Ccdc50 (Coiled-coil domain-containing protein 50), Rattus norvegicus

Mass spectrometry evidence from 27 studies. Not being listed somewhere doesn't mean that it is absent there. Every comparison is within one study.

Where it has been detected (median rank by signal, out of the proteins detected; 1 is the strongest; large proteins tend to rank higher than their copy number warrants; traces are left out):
- spleen; #140 of 2600 (1 study)
- Sertoli cells; #350 of 4400 (1 study)
- spermatids; #610 of 4200 (1 study)
- spermatocytes; #690 of 4300 (1 study)
- PC12 cells; #1000 of 1900 (1 study)
- skeletal muscle; #1300 of 2600 (2 studies, 510 to 2100)
- R28 cells; #1700 of 4200 (1 study)
- primitive heart tube; #2200 of 7100 (1 study)
- cortical neurons; #1900 of 4700 (1 study)
- heart primordium; #2400 of 7200 (1 study)
- heart; #1900 of 4200 (2 studies, 540 to 3400)
- lateral septum; #1900 of 3800 (1 study)
- lung; #2400 of 5100 (3 studies, 480 to 4900)
- neurointermediate lobe of pituitary; #3000 of 7400 (2 studies, 2800 to 3200)
- glomerulus; #2900 of 6200 (1 study)
- cardiomyocytes; #2800 of 5500 (1 study)
- oligodendrocyte precursor cells; #2300 of 3400 (1 study)
- cultured neuronal cells; #3200 of 6300 (1 study)
- nucleus accumbens; #3100 of 5900 (2 studies, 3000 to 3200)
- medial amygdala; #2700 of 4500 (1 study)
- INS-1 cells; #3000 of 5000 (1 study)
- left atrium; #3500 of 5600 (1 study)
- kidney tubules; #3800 of 5900 (1 study)
- right atrium; #3800 of 5700 (1 study)
- hippocampus; #4500 of 8000 (3 studies, 2200 to 5200)
- kidney; #4500 of 7300 (3 studies, 740 to 4700)
- bone marrow mesenchymal stromal cells; #4600 of 7300 (1 study)
- INS-1E cells; #5900 of 10000 (1 study)

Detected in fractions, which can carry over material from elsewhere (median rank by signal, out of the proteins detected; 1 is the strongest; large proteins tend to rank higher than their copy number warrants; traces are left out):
- INS-1E cells, nucleus; #2400 of 9300 (1 study)

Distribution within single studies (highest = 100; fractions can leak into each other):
- spleen 100, liver 36, lung 34, heart 31, down to brain 19
- skeletal muscle 100, lung 90, testis 36, kidney 31
- fractions of INS-1E cells: nucleus 100, cytoplasm 24, whole 19, membranes 15

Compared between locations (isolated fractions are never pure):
- Rattus norvegicus INS-1E cells | nucleus vs total lysate | 4.9-fold higher (n=3)
- Rattus norvegicus | tubules vs glomeruli, after ex vivo perifusion | 2-fold lower (n=3)
- Rattus norvegicus | lung vs kidney | 2.7-fold higher (n=4)
- Rattus norvegicus | leg muscle vs kidney | 3.5-fold higher (n=4)